Title: Uncharacterized protein (C4B63_31g99), Trypanosoma cruzi [A0A2V2VD44]

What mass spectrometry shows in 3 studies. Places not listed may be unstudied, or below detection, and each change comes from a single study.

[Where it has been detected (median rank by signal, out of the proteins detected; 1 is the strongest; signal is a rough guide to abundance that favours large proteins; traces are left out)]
* cultured cells (Trypanosoma cruzi with Rattus norvegicus)  #640 of 3100 (1 study)
* trypomastigotes  #1100 of 2300 (1 study)
* cultured cells  #1500 of 3200 (1 study)

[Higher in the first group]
* metacyclic trypomastigotes vs epimastigotes — Trypanosoma cruzi Sylvio X10 metacyclic trypomastigotes purified from culture vs Trypanosoma cruzi Sylvio X10 epimastigotes from axenic culture — 2.3-fold (n=4)
* amastigotes vs epimastigotes — Trypanosoma cruzi Sylvio X10 amastigotes purified from infected H9-C2 cardiomyocyte cultures vs Trypanosoma cruzi Sylvio X10 epimastigotes from axenic culture — 2.9-fold (n=4)
* cell-derived trypomastigotes vs epimastigotes — Trypanosoma cruzi Sylvio X10 cell culture-derived trypomastigotes from infected H9-C2 cardiomyocyte cultures vs Trypanosoma cruzi Sylvio X10 epimastigotes from axenic culture — 1.6-fold (n=4)

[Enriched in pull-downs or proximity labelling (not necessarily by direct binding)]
* anti-eIF4E4 IP vs control IgG IP, nutritional stress — immunoprecipitates from Trypanosoma cruzi Dm28c epimastigote lysates — quantified only in eIF4E4 stress (n=2)